== Neurospora crassa NCU00963 – Methylenetetrahydrofolate dehydrogenase ==

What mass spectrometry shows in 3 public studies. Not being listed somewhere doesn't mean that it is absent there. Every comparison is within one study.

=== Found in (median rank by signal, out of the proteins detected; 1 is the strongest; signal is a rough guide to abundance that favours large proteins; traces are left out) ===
- cultured cells | rank 440 of 3200 (2 studies, 290 to 590)
- mycelium | rank 660 of 3600 (1 study)
- conidia | rank 1100 of 3600 (1 study)